Title: Mus musculus Itgb2l (Integrin beta-2-like protein)

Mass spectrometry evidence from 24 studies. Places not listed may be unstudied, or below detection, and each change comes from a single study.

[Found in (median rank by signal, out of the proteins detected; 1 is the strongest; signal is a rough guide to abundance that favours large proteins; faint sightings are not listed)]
• bone marrow neutrophils [#160 of 4100 (2 studies)]
• lung neutrophils [#290 of 4200 (1 study)]
• synovial fluid [#270 of 2000 (1 study)]
• Hoxb8-derived neutrophils [#390 of 3900 (1 study)]
• blood myeloid cells [#570 of 6000 (1 study)]
• femur [#650 of 6200 (1 study)]
• pelvis [#660 of 6100 (1 study)]
• forearm bone [#730 of 6400 (1 study)]
• calvaria [#840 of 4600 (1 study)]
• lineage-negative bone marrow cells [#1100 of 4000 (1 study)]
• bone marrow [#960 of 2600 (3 studies, 320 to 1500)]
• bronchoalveolar lavage fluid [#860 of 1300 (2 studies, 700 to 1000)]
• saliva [#1900 of 2700 (1 study)]
• preosteoclasts [#3300 of 5600 (1 study)]
• spleen [#5700 of 8300 (1 study)]
• lung [#6200 of 9100 (3 studies, 2800 to 6300)]

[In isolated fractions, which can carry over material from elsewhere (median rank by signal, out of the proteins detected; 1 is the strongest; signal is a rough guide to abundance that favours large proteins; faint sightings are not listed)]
• bone marrow neutrophils, neutrophil extracellular traps [#500 of 4600 (1 study)]
• bone marrow neutrophils, neutrophil extracellular traps (Mus musculus with SFTS virus) [#630 of 4200 (1 study)]

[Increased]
• neutrophils differentiated from mouse Hoxb8 cells for 4 days vs mouse Hoxb8 cell-derived progenitors, before differentiation; day 4 neutrophils vs day 0 progenitors, control cells: quantified only in d4 control (n=3)
• liver of mice; CDAHFD vs regular chow: quantified only in CDAHFD (n=6)

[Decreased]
• FACS-sorted blood progenitor cells from mice; GATA-2 -77 enhancer mutant vs wild type: quantified only in Wild type (n=3)
• membrane fraction of bone marrow cells from INR leukemic mice cultured ex vivo; methyl beta-cyclodextrin (24 h) vs vehicle: 1.9× (n=3)
• spleen of C57BL/6J mice; 4 weeks vs 1 week of age: 1.6× (n=10)